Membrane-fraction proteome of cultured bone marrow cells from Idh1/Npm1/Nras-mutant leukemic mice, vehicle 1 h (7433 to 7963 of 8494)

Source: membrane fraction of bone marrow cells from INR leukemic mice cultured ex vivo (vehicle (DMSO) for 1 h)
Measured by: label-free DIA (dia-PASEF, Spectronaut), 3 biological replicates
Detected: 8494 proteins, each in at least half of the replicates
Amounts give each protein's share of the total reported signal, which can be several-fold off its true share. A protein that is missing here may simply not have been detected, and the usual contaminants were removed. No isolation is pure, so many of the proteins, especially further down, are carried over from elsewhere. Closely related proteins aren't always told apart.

gene	accession	abundance (ppm)	usual_location
Mcoln1	Q99J21	3.2	late endosome membrane and lysosome
Ggps1	Q9WTN0	3.2	cytoplasm and perinuclear region
Nectin4	Q8R007	3.1	cell membrane and cell junction
F9	P16294	3.1	secreted
Ntaq1	Q80WB5	3.1	cytoplasm and cytosol
Akt3	Q9WUA6	3.1	nucleus and cytoplasm
Mea1	Q64327	3.1	
Piga	Q64323	3.1	endoplasmic reticulum
Tti1	Q91V83	3.1	cytoplasm
Disc1	Q811T9	3.1	cytoplasm and cytoskeleton
Ptgis	O35074	3.1	endoplasmic reticulum
Ankrd22	Q9D3J5	3.1	
Cend1	Q9JKC6	3.1	membrane
Jdp2	P97875	3.1	nucleus
Thumpd2	Q9CZB3	3.1	nucleus
Slc20a2	Q80UP8	3.1	cell membrane and apical cell membrane
Lrrc58	Q3UGP9	3.1	
Rbmx2	Q8R0F5	3.1	nucleus
Ddhd1	Q80YA3	3.1	cytoplasm
Ano8	Q6PB70	3.1	cell membrane
Dph7	Q9CYU6	3.1	
Trim35	Q8C006	3.1	cytoplasm and nucleus
Pank4	Q80YV4	3.1	cytoplasm
Homer1	Q9Z2Y3	3.1	cytoplasm and postsynaptic density
Zfp2	P08043	3.1	nucleus
Nsun3	Q8CCT7	3.1	mitochondrion
Recql4	Q75NR7	3.1	cytoplasm and nucleus
Focad	A2AKG8	3.1	cell junction and focal adhesion
Swi5	Q8K3D3	3.1	nucleus
Tnfaip3	Q60769	3.1	cytoplasm and nucleus
Rabggtb	P53612	3.1	
Q8BN57	Q8BN57	3.1	membrane
Nckap5l	Q6GQX2	3.1	cytoplasm and cytoskeleton
Angpt1	O08538	3.1	secreted
Myo19	Q5SV80	3.1	mitochondrion and cytoplasm
Pik3cb	Q8BTI9	3.1	cytoplasm and nucleus
Ing2	Q9ESK4	3.1	nucleus
Kcnk13	Q8R1P5	3.1	cell membrane
Lrrc8b	Q5DU41	3.1	cell membrane and endoplasmic reticulum
Adap2	Q8R2V5	3.1	cytoplasm and cell membrane
Jmjd7	P0C872	3.1	nucleus and cytoplasm
Hhex	P43120	3.1	nucleus and nuclear body
Azi2	Q9QYP6	3.1	cytoplasm
Cpt1b	Q924X2	3.1	mitochondrion
Col11a2	Q64739	3.1	secreted and extracellular space
Pmaip1	Q9JM54	3.1	mitochondrion
Gcsam	Q6RFH4	3.1	cytoplasm and cell membrane
Dhx32	Q8BZS9	3.1	nucleus and mitochondrion
Tnrc18	Q80WC3	3.1	
Mapk7	Q9WVS8	3.1	cytoplasm and nucleus
Cbr3	Q8K354	3	cytoplasm
Akap7	Q7TN79	3	nucleus and cytoplasm
Slc16a11	Q5NC32	3	endoplasmic reticulum and cell membrane
Cxcr3	O88410	3	cell membrane
Gzmf	P08883	3	cytolytic granule
Chst11	Q9JME2	3	Golgi
S1pr2	P52592	3	cell membrane
Wdfy1	E9Q4P1	3	early endosome
Map3k2	Q61083	3	cytoplasm and nucleus
Rbm43	Q99J64	3	
Polr1h	Q791N7	3	nucleus and nucleolus
Klhdc2	Q4G5Y1	3	nucleus
Pigv	Q7TPN3	3	endoplasmic reticulum
Kif13a	Q9EQW7	3	Golgi and cytoplasm
Adam19	O35674	3	membrane
Cdc26	Q99JP4	3	nucleus
Poc1b	Q8BHD1	3	cytoplasm and cytoskeleton
Fkbp10	Q61576	3	endoplasmic reticulum
Itpk1	Q8BYN3	3	
Znrd2	P56873	3	cytoplasm
Gngt2	Q61017	3	cell membrane
Impact	O55091	3	cytoplasm
Fsaf1	Q8CIL4	3	chromosome and nucleus
Pcgf6	Q99NA9	3	nucleus
Pex7	P97865	3	cytoplasm and cytosol
Slc26a11	Q80ZD3	3	cell membrane and lysosome
Klhl7	Q8BUL5	3	nucleus and cytoplasm
Mmp19	Q9JHI0	2.9	cell membrane and secreted
Fam117a	Q7TNF9	2.9	
Sipa1l3	G3X9J0	2.9	apical cell membrane
Mblac1	Q8BWY4	2.9	cytoplasm and cytosol
Samd8	Q9DA37	2.9	endoplasmic reticulum
Ulk3	Q3U3Q1	2.9	cytoplasm
Mcm10	Q0VBD2	2.9	nucleus
Arl13b	Q640N2	2.9	cell projection and cilium membrane
Gpank1	Q61858	2.9	
Lrsam1	Q80ZI6	2.9	cytoplasm
Ms4a6b	Q99N09	2.9	membrane
Kbtbd8	Q3UQV5	2.9	cytoplasm and cytoskeleton
Dus1l	Q8C2P3	2.9	cytoplasm and nucleus
Dusp15	Q8R4V2	2.9	cell membrane
Wdr62	Q3U3T8	2.9	nucleus and cytoplasm
Acot6	Q32Q92	2.9	peroxisome
Gpn2	Q8VEJ1	2.9	
Rfng	O09009	2.9	Golgi
Ifrd1	P19182	2.9	
Septin5	Q9Z2Q6	2.9	cytoplasm and cytoskeleton
Tm2d1	Q99MB3	2.9	membrane
Dph6	Q9CQ28	2.9	
Klf2	Q60843	2.9	nucleus
Fgd6	Q69ZL1	2.9	cytoplasm and cytoskeleton
Q0VG49	Q0VG49	2.9	secreted
Cfap418	Q3UJP5	2.9	cytoplasm and photoreceptor inner segment
Pla2g12a	Q9EPR2	2.9	secreted and cytoplasm
Mocs2	Q9Z223	2.9	cytoplasm and cytosol
Arl10	Q9QXJ4	2.9	
Pigc	Q9CXR4	2.9	endoplasmic reticulum
F11r	O88792	2.9	cell junction and tight junction
Dcun1d2	Q8BZJ7	2.9	cytoplasm and nucleus
Cobll1	Q3UMF0	2.9	
Znf346	Q9R0B7	2.9	nucleus and nucleolus
Ddx59	Q9DBN9	2.9	cytoplasm and nucleus
Dpy30	Q99LT0	2.9	nucleus and Golgi
Tcf12	Q61286	2.9	nucleus
Ptpn4	Q9WU22	2.9	cell membrane and cytoplasm
Fem1b	Q9Z2G0	2.9	cytoplasm and nucleus
Kat14	Q8CID0	2.9	nucleus and cytoplasm
Lats2	Q7TSJ6	2.9	cytoplasm and cytoskeleton
Q91WD4	Q91WD4	2.9	
Phf19	Q9CXG9	2.9	nucleus
Cradd	O88843	2.8	cytoplasm and nucleus
Taf1c	Q6PDZ2	2.8	nucleus and nucleolus
Pcgf5	Q3UK78	2.8	nucleus and nucleoplasm
Kif21b	Q9QXL1	2.8	cytoplasm and cytoskeleton
Setd5	Q5XJV7	2.8	nucleus and chromosome
Znf319	Q9ERR8	2.8	nucleus
Grk5	Q8VEB1	2.8	cytoplasm and nucleus
Rab17	P35292	2.8	recycling endosome membrane and melanosome
Phospho2	Q9D9M5	2.8	
Ap4s1	Q9WVL1	2.8	Golgi
Pacs2	Q3V3Q7	2.8	endoplasmic reticulum and mitochondrion
Fignl1	Q8BPY9	2.8	nucleus and cytoplasm
Plppr3	Q7TPB0	2.8	membrane
Gfi1	P70338	2.8	nucleus
Smyd2	Q8R5A0	2.8	cytoplasm and cytosol
Des	P31001	2.8	cytoplasm and myofibril
B4galt6	Q9WVK5	2.8	Golgi
Slc36a4	Q8CH36	2.8	lysosome
Rnf216	P58283	2.8	cytoplasm and cytoplasmic vesicle
Zer1	Q80ZJ6	2.8	
Ift140	E9PY46	2.8	cytoplasm and cytoskeleton
Rad9a	Q9Z0F6	2.8	nucleus
Haghl	Q9DB32	2.8	
Zfand3	Q497H0	2.8	
Hus1	Q8BQY8	2.8	nucleus and cytoplasm
Apoa4	P06728	2.8	secreted
Tsen15	Q8R3W5	2.8	nucleus and nucleolus
Taf13	P61216	2.8	nucleus
Trim26	Q99PN3	2.8	cytoplasm and nucleus
Ube2t	Q9CQ37	2.8	nucleus
N4bp2l1	Q3V2Q8	2.8	
Ctif	Q6PEE2	2.8	cytoplasm and perinuclear region
Kdm7a	Q3UWM4	2.8	nucleus
Cdk14	O35495	2.8	cell membrane and cytoplasm
Clec16a	Q80U30	2.8	endosome membrane and lysosome
Eef1akmt2	Q9D853	2.8	cytoplasm and nucleus
Ak1	Q9R0Y5	2.8	cytoplasm
Insig1	Q8BGI3	2.8	endoplasmic reticulum
Katnb1	Q8BG40	2.8	cytoplasm and cytoskeleton
Rbpms	Q9WVB0	2.8	nucleus and cytoplasm
Shpk	Q9D5J6	2.8	cytoplasm
Rnf34	Q99KR6	2.8	cell membrane and endomembrane system
Tmem128	Q9CZB9	2.8	membrane
Sinhcaf	Q8C8M1	2.8	nucleus
Ckap2	Q3V1H1	2.8	cytoplasm and cytoskeleton
Armcx2	Q6A058	2.8	mitochondrion
Pim1	P06803	2.8	cytoplasm and nucleus
Jph1	Q9ET80	2.8	cell membrane and endoplasmic reticulum
Desi2	Q9D291	2.8	cytoplasm
Kbtbd4	Q8R179	2.8	
Cadm3	Q99N28	2.8	cell membrane and cell junction
Mybl2	P48972	2.8	nucleus
Plau	P06869	2.8	secreted
Polh	Q9JJN0	2.8	nucleus
Rbm18	Q9CR83	2.8	
St3gal6	Q8VIB3	2.8	Golgi
Dgcr2	P98154	2.7	membrane
Tusc2	Q9WVF8	2.7	
Gprc5c	Q8K3J9	2.7	cell membrane
Il12rb1	Q60837	2.7	membrane
Pgap3	A2A559	2.7	Golgi
Acyp2	P56375	2.7	
Akr1c18	Q8K023	2.7	cytoplasm
Sncg	Q9Z0F7	2.7	cytoplasm and perinuclear region
Nfkbib	Q60778	2.7	cytoplasm and nucleus
Pgpep1	Q9ESW8	2.7	cytoplasm
Sdc3	Q64519	2.7	cell membrane
Ccne1	Q61457	2.7	nucleus
Map4k5	Q8BPM2	2.7	cytoplasm
Depdc7	Q91WS7	2.7	
Orc1	Q9Z1N2	2.7	nucleus
Aff3	P51827	2.7	nucleus
Usp18	Q9WTV6	2.7	
Chfr	Q810L3	2.7	nucleus and pml body
Ighm	P01872	2.7	secreted and cell membrane
Mex3d	Q3UE17	2.7	cytoplasm and nucleus
Noct	O35710	2.7	cytoplasm and nucleus
Ofd1	Q80Z25	2.7	cytoplasm and cytoskeleton
Myc	P01108	2.7	nucleus and nucleoplasm
Zrsr2	Q62377	2.7	nucleus
Rpp14	Q9CQH8	2.7	nucleus and nucleolus
Stk38l	Q7TSE6	2.7	cytoplasm and cytoskeleton
Jade2	Q6ZQF7	2.7	
Cdc42bpb	Q7TT50	2.7	cytoplasm and cell membrane
Gzmg	P13366	2.7	cytolytic granule
Ston2	Q8BZ60	2.7	cytoplasm and membrane
Mad2l2	Q9D752	2.7	nucleus and cytoplasm
Abi2	P62484	2.7	cell projection and lamellipodium
Mrgpra2b	Q91WW4	2.7	cell membrane
Nccrp1	G3X9C2	2.7	cytoplasm
Tbc1d8b	A3KGB4	2.7	cytoplasm and cytosol
Scn1b	P97952	2.7	cell membrane and perikaryon
Sergef	Q80YD6	2.7	cytoplasm and nucleus
Tnks1bp1	P58871	2.7	nucleus and cytoplasm
Galnt11	Q921L8	2.7	Golgi
Ankrd40	Q5SUE8	2.7	
Fhip1b	Q3U2I3	2.7	
Znf639	Q99KZ6	2.7	nucleus
Ociad2	Q9D8W7	2.7	endosome and mitochondrion
Slc26a6	Q8CIW6	2.7	cell membrane and apical cell membrane
Mlx	O08609	2.7	cytoplasm and nucleus
Col1a1	P11087	2.6	secreted and extracellular space
Mcf2l	Q64096	2.6	cytoplasm and cell membrane
Tlr1	Q9EPQ1	2.6	cell membrane and cytoplasmic vesicle
Itgb4	A2A863	2.6	cell membrane and cell junction
Pkp1	P97350	2.6	nucleus and cytoplasm
Asb3	Q9WV72	2.6	cytoplasm
Trim8	Q99PJ2	2.6	
B3gnt5	Q8BGY6	2.6	Golgi
Ftsj1	Q8CBC7	2.6	cytoplasm and nucleus
Espl1	P60330	2.6	cytoplasm and nucleus
Esr1	P19785	2.6	nucleus and cytoplasm
Zmat5	Q9CQR5	2.6	nucleus
Tmem67	Q8BR76	2.6	cell membrane and endoplasmic reticulum
Omd	O35103	2.6	secreted and extracellular space
Pdcd2l	Q8C5N5	2.6	
Itfg2	Q91WI7	2.6	lysosome
Tmem248	Q3TBN1	2.6	membrane
Zc3hav1l	Q8BFR1	2.6	
B9d2	Q3UK10	2.6	cytoplasm and cytoskeleton
Bard1	O70445	2.6	nucleus and cytoplasm
Tarm1	B6A8R8	2.6	cell membrane
Fancg	Q9EQR6	2.6	nucleus
Apc	Q61315	2.6	cell junction and adherens junction
Lrig2	Q52KR2	2.6	cell membrane and cytoplasm
Gtpbp2	Q3UJK4	2.6	
Ppp1r16a	Q923M0	2.6	cell membrane
Hoxa11	P31311	2.6	nucleus
Zcchc2	Q69ZB8	2.6	
Caskin2	Q8VHK1	2.6	cytoplasm
Plxdc2	Q9DC11	2.6	membrane
Timp2	P25785	2.6	secreted
Lmln	Q8BMN4	2.6	cytoplasm and lipid droplet
Lfng	O09010	2.5	Golgi
Fbxl6	Q9QXW0	2.5	
Cd5	P13379	2.5	cell membrane
Sos2	Q02384	2.5	
Sgcd	P82347	2.5	cell membrane and sarcolemma
Dtl	Q3TLR7	2.5	nucleus and cytoplasm
Mtus1	Q5HZI1	2.5	mitochondrion and Golgi
Zhx2	Q8C0C0	2.5	nucleus
Ubac1	Q8VDI7	2.5	cytoplasm
Pole4	Q9CQ36	2.5	nucleus
Narf	Q9CYQ7	2.5	nucleus
Rpain	Q9CWY9	2.5	nucleus
Tmco3	Q8BH01	2.5	membrane
Prss57	Q14B24	2.5	cytoplasmic granule lumen and secreted
Map3k6	Q9WTR2	2.5	
Fem1aa	Q9Z2G1	2.5	mitochondrion and cytoplasm
Nherf2	Q9JHL1	2.5	endomembrane system and nucleus
Uros	P51163	2.5	cytoplasm and cytosol
Cdh1	P09803	2.5	cell junction and adherens junction
Elac1	Q8VEB6	2.5	cytoplasm and cytosol
Maob	Q8BW75	2.5	mitochondrion
Itih5	Q8BJD1	2.5	secreted
Zc3h8	Q9JJ48	2.5	nucleus
Igfbp7	Q61581	2.5	secreted
Septin3	Q9Z1S5	2.5	cytoplasm and cytoskeleton
Ksr1	Q61097	2.5	cytoplasm and membrane
Fbxo45	Q8K3B1	2.5	secreted and postsynaptic cell membrane
Parp16	Q7TMM8	2.5	endoplasmic reticulum
Aasdhppt	Q9CQF6	2.5	cytoplasm and cytosol
Znf219	Q6IQX8	2.5	nucleus
Elf4	Q9Z2U4	2.5	nucleus and pml body
S1pr4	Q9Z0L1	2.5	cell membrane
Mapkap1	Q8BKH7	2.5	cell membrane and endoplasmic reticulum
Setd6	Q9CWY3	2.5	nucleus
Rabepk	Q8VCH5	2.5	cytoplasm and endosome membrane
Alpl	P09242	2.5	cell membrane and extracellular vesicle membrane
Mmp25	Q3U435	2.5	cell membrane
Tmem221	Q8K071	2.5	membrane
Mark4	Q8CIP4	2.5	cytoplasm and cytoskeleton
Zfp3	Q8BLB0	2.5	nucleus
Fam221a	Q8C790	2.5	
Slc48a1	Q9D8M3	2.5	endosome membrane and lysosome
Dgki	D3YWQ0	2.5	cell projection and axon
Slfn8	B1ARD8	2.5	cytoplasm
Phf21a	Q6ZPK0	2.5	nucleus
Ubn2	Q80WC1	2.5	
Yju2b	Q9D516	2.5	nucleus
Rad51c	Q924H5	2.5	nucleus and cytoplasm
Dnmbp	Q6TXD4	2.4	cytoplasm and Golgi
Acan	Q61282	2.4	secreted and extracellular space
Elp4	Q9ER73	2.4	cytoplasm and nucleus
Cdk5rap2	Q8K389	2.4	cytoplasm and cytoskeleton
Ino80b	Q99PT3	2.4	nucleus and nucleolus
Cma1	P21844	2.4	secreted and cytoplasmic granule
Cdc6	O89033	2.4	nucleus and cytoplasm
Elovl6	Q920L5	2.4	endoplasmic reticulum
Mast3	Q3U214	2.4	cytoplasm
Pmm1	O35621	2.4	cytoplasm
Rmi2	Q3UPE3	2.4	nucleus
Sepsecs	Q6P6M7	2.4	cytoplasm
Nup42	Q8CIC2	2.4	nucleus and nuclear pore complex
Nudt4	Q8R2U6	2.4	cytoplasm
Tbc1d32	Q3URV1	2.4	cytoplasm and cell projection
Ubn1	Q4G0F8	2.4	nucleus and nucleoplasm
Raet1d	Q9JI58	2.4	cell membrane
Slc52a2	Q9D8F3	2.4	cell membrane
Rnpepl1	G5E872	2.4	
Cables1	Q9ESJ1	2.4	nucleus and cytoplasm
Ralgapa2	A3KGS3	2.4	cytoplasm
Tmem144	Q8VEH0	2.4	membrane
Gdpd5	Q640M6	2.4	endomembrane system and cytoplasm
Tbc1d23	Q8K0F1	2.4	Golgi and cytoplasmic vesicle
Gigyf1	Q99MR1	2.4	
Mansc1	Q9CR33	2.4	membrane
Ipo13	Q8K0C1	2.4	cytoplasm and nucleus
Rfx7	F8VPJ6	2.4	nucleus
Spp2	Q8K1I3	2.4	secreted
Pdpn	Q62011	2.4	membrane and cell projection
Pdzd11	Q9CZG9	2.4	cytoplasm and cell junction
Plekha3	Q9ERS4	2.4	Golgi
Sorbs1	Q62417	2.4	cell junction and adherens junction
Gramd2b	Q6PEM6	2.4	
Olr1	Q9EQ09	2.4	cell membrane and membrane raft
Tango6	Q8C3S2	2.4	membrane
Samtor	Q8BXK4	2.4	
Ggt1	Q60928	2.4	cell membrane
Ino80c	Q8BHA0	2.4	nucleus
Grk3	Q3UYH7	2.4	postsynapse and presynapse
Nid1	P10493	2.4	secreted and extracellular space
Slc46a3	Q9DC26	2.4	lysosome
Lrp5	Q91VN0	2.4	membrane and endoplasmic reticulum
R3hdm4	Q4VBF2	2.4	nucleus
Ppfia3	P60469	2.4	cytoplasm and cytoplasmic vesicle
Endov	Q8C9A2	2.4	cytoplasm and nucleus
Cdnf	Q8CC36	2.4	secreted
Lpar5	Q149R9	2.3	cell membrane
Wasl	Q91YD9	2.3	cytoplasm and cytoskeleton
Shisa5	Q9D7I0	2.3	endoplasmic reticulum and nucleus
Fnip1	Q68FD7	2.3	lysosome and cytoplasm
Atxn1	P54254	2.3	cytoplasm and nucleus
Gpbp1l1	Q6NZP2	2.3	nucleus
Ppic	P30412	2.3	cytoplasm
Hoxb6	P09023	2.3	nucleus
Eeig2	Q8BQS4	2.3	
Mertk	Q60805	2.3	cell membrane
Calcoco1	Q8CGU1	2.3	cytoplasm and nucleus
Akirin2	B1AXD8	2.3	nucleus and cytoplasm
Rbis	Q0VG62	2.3	nucleus and nucleolus
Pank2	Q7M753	2.3	cytoplasm and cytosol
Pyroxd2	Q3U4I7	2.3	mitochondrion
E2f8	Q58FA4	2.3	nucleus
Anxa8	O35640	2.3	
Tasor2	Q5DTT3	2.3	
Cryab	P23927	2.3	cytoplasm and cytosol
Spidr	Q8BGX7	2.3	nucleus
Snrnp48	Q9D361	2.3	nucleus
Elk3	P41971	2.3	nucleus
Chi3l1	Q61362	2.3	secreted and extracellular space
Klhl36	Q8R124	2.3	
Csad	Q9DBE0	2.3	
Fbxw8	Q8BIA4	2.3	cytoplasm and perinuclear region
Tbc1d31	Q6NXY1	2.3	cytoplasm and cytoskeleton
Slc4a4	O88343	2.3	basolateral cell membrane and cell membrane
Trnau1ap	Q80VC6	2.3	nucleus and cytoplasm
Irf7	P70434	2.3	nucleus and cytoplasm
Cebpg	P53568	2.3	nucleus
Wipf2	Q6PEV3	2.3	cytoplasm and cytoskeleton
Arv1	Q9D0U9	2.3	endoplasmic reticulum
Ppp1r15b	Q8BFW3	2.3	
Usp40	Q8BWR4	2.3	
Fosl1	P48755	2.3	nucleus
Naa60	Q9DBU2	2.3	Golgi
Slc5a3	Q9JKZ2	2.2	apical cell membrane and basolateral cell membrane
Znf143	O70230	2.2	nucleus
Homez	Q80W88	2.2	nucleus
Ccnq	Q8QZR8	2.2	
Syce2	Q505B8	2.2	nucleus and chromosome
Tsc1	Q9EP53	2.2	lysosome and cytoplasm
Styx	Q60969	2.2	nucleus and cytoplasm
Klf6	O08584	2.2	nucleus
Sacs	Q9JLC8	2.2	cytoplasm
Adat1	Q9JHI2	2.2	
S100a16	Q9D708	2.2	nucleus and nucleolus
Ctla2a	P12399	2.2	secreted
Hook2	Q7TMK6	2.2	cytoplasm and cytoskeleton
Atg12	Q9CQY1	2.2	cytoplasm and preautophagosomal structure membrane
Dlgap5	Q8K4R9	2.2	nucleus and cytoplasm
Cep63	Q3UPP8	2.2	cytoplasm and cytoskeleton
Ndufaf8	A2AMZ4	2.2	mitochondrion
Fbxl3	Q8C4V4	2.2	nucleus and cytoplasm
Pced1b	Q8BGX1	2.2	
Atp1b4	Q99ME6	2.2	nucleus
Rgs2	O08849	2.2	cell membrane and cytoplasm
Bcas1	Q80YN3	2.2	cytoplasm
Micu3	Q9CTY5	2.2	mitochondrion
Clspn	Q80YR7	2.2	nucleus
Brwd1	Q921C3	2.2	cytoplasm and nucleus
Chn2	Q80XD1	2.2	membrane
Rcbtb1	Q6NXM2	2.2	nucleus
Rere	Q80TZ9	2.2	nucleus and pml body
Cep72	Q9D3R3	2.2	cytoplasm and cytoskeleton
Orm1	Q60590	2.2	secreted
Slc25a43	A2A3V2	2.2	mitochondrion
Atxn7l3	A2AWT3	2.2	nucleus
Crcp	O35427	2.2	nucleus and cell membrane
Pus3	Q9JI38	2.2	nucleus
Ltbr	P50284	2.2	membrane
Aven	Q9D9K3	2.2	endomembrane system
Scmh1	Q8K214	2.1	nucleus
Ucp1	P12242	2.1	mitochondrion
Sugp2	Q8CH09	2.1	nucleus
Shq1	Q7TMX5	2.1	cytoplasm and cytosol
Trpm2	Q91YD4	2.1	cell membrane and perikaryon
Neurl4	Q5NCX5	2.1	cytoplasm and cytoskeleton
Pik3r2	O08908	2.1	
Tspyl2	Q7TQI8	2.1	nucleus and cytoplasm
Zbtb14	Q08376	2.1	nucleus
Leng9	Q8BTN6	2.1	
Klrd1	O54707	2.1	cell membrane
Setdb2	Q8C267	2.1	nucleus and chromosome
Abl2	Q4JIM5	2.1	cytoplasm and cytoskeleton
Tagln3	Q9R1Q8	2.1	
Foxj2	Q9ES18	2.1	nucleus
Pcdha4	O88689	2.1	cell membrane
Hjurp	Q6PG16	2.1	nucleus and nucleolus
Dnajc24	Q91ZF0	2.1	cytoplasm and cytoskeleton
Gpr65	Q61038	2.1	cell membrane and early endosome membrane
Dmkn	Q6P253	2.1	secreted
Cep41	Q99NF3	2.1	cytoplasm and cytoskeleton
Cep135	Q6P5D4	2.1	cytoplasm and cytoskeleton
Rnf123	Q5XPI3	2.1	cytoplasm
Rarg	P18911	2.1	nucleus and cytoplasm
Irak1	Q62406	2.1	cytoplasm and nucleus
Bclaf3	A2AG58	2.1	mitochondrion
Pacsin1	Q61644	2.1	cytoplasm and cell projection
Brf1	Q8CFK2	2.1	nucleus
Ncoa7	Q6DFV7	2.1	nucleus
Dgka	O88673	2.1	cytoplasm and cytosol
Tbc1d7	Q9D0K0	2.1	lysosome and cytoplasmic vesicle
G2e3	Q5RJY2	2.1	nucleus and nucleolus
Nfix	P70257	2	nucleus
Chd5	A2A8L1	2	nucleus and chromosome
Rnase4	Q9JJH1	2	secreted
Ces1c	P23953	2	endoplasmic reticulum
Rad51d	O55230	2	nucleus and chromosome
Kifc3	O35231	2	cytoplasm and cytoskeleton
Slamf8	Q9D3G2	2	membrane
Ap1m2	Q9WVP1	2	Golgi and cytoplasmic vesicle
Scai	Q8C8N2	2	membrane and nucleus
Epx	P49290	2	cytoplasmic granule
Ube2q2	Q8K2Z8	2	cytoplasm
Tfcp2	Q9ERA0	2	nucleus
Ifit3	Q64345	2	cytoplasm and mitochondrion
Tp53bp2	Q8CG79	2	cytoplasm and perinuclear region
Ccl4	P14097	2	secreted
Kdm6b	Q5NCY0	2	nucleus
Slx4ip	Q9D7Y9	2	
Fhl1	P97447	2	cytoplasm and nucleus
Mgll	O35678	2	cytoplasm and cytosol
Rbm12b1	Q80YR9	2	
Ark2n	Q8BH50	2	nucleus
Urm1	Q9D2P4	2	cytoplasm
Rnf157	Q3TEL6	2	cytoplasm
Irf1	P15314	2	nucleus and cytoplasm
Mxi1	P50540	2	nucleus
Pask	Q8CEE6	2	cytoplasm and nucleus
Znf280d	Q68FE8	2	nucleus
Tesk1	O70146	2	cytoplasm and perinuclear region
Sgo2a	Q7TSY8	2	nucleus and chromosome
Mafk	Q61827	2	nucleus
Alkbh8	Q80Y20	2	cytoplasm and nucleus
Cfap298	Q8BL95	2	cytoplasm and cytoskeleton
Nfe2l1	Q61985	2	endoplasmic reticulum and nucleus
Slc39a1	Q9QZ03	2	cell membrane and endoplasmic reticulum
Tprn	A2AI08	2	cell projection and stereocilium
Enpp5	Q9EQG7	2	secreted and membrane
Rara	P11416	2	nucleus and cytoplasm
Tbc1d14	Q8CGA2	1.9	Golgi
Ccdc88a	Q5SNZ0	1.9	cell membrane and cytoplasm
Tab3	Q571K4	1.9	
Syt2	P46097	1.9	cytoplasmic vesicle and secretory vesicle
Poc5	Q9DBS8	1.9	cytoplasm and cytoskeleton
Slc25a39	Q9D8K8	1.9	mitochondrion
Slc4a8	Q8JZR6	1.9	cell membrane and apical cell membrane
Cd79b	P15530	1.9	cell membrane
Serac1	Q3U213	1.9	mitochondrion and endoplasmic reticulum
Bcam	Q9R069	1.9	cell membrane
Tsc22d2	E9Q7M2	1.9	
Gpsm1	Q6IR34	1.9	cytoplasm and cytosol
Rnf10	Q3UIW5	1.9	cytoplasm and nucleus
Serpina3f	Q80X76	1.9	
Hpgds	Q9JHF7	1.9	cytoplasm
Hdac5	Q9Z2V6	1.9	nucleus and cytoplasm
Fbxl19	Q6PB97	1.9	
Abat	P61922	1.9	mitochondrion
Tmem120b	Q3TA38	1.9	nucleus
Abca8b	Q8K440	1.9	cell membrane and basolateral cell membrane
Gstcd	Q5RL51	1.9	cytoplasm
Nfkbid	Q2TB02	1.9	nucleus
Mib2	Q8R516	1.9	cytoplasm and endosome
Il18r1	Q61098	1.9	membrane
Kyat1	Q8BTY1	1.9	cytoplasm and cytosol
Chd6	A3KFM7	1.8	nucleus and nucleoplasm
Cenpk	Q9ESN5	1.8	nucleus and chromosome
Pde4d	Q01063	1.8	cytoplasm and membrane
Dvl3	Q61062	1.8	cytoplasm
Otud7b	B2RUR8	1.8	cytoplasm and nucleus
Cgn	P59242	1.8	cell junction and tight junction
Klhl11	Q8CE33	1.8	
Gch1	Q05915	1.8	cytoplasm and nucleus
Gpatch2l	Q6PE65	1.8	
Crispld2	Q8BZQ2	1.8	secreted
Cfb	P04186	1.8	secreted and cell surface
Lrrc75a	Q7TSF4	1.8	
Myo10	F8VQB6	1.8	cytoplasm and cytosol
St7l	Q8K4P7	1.8	membrane
Nfia	Q02780	1.8	nucleus
Wipi1	Q8R3E3	1.8	Golgi and endosome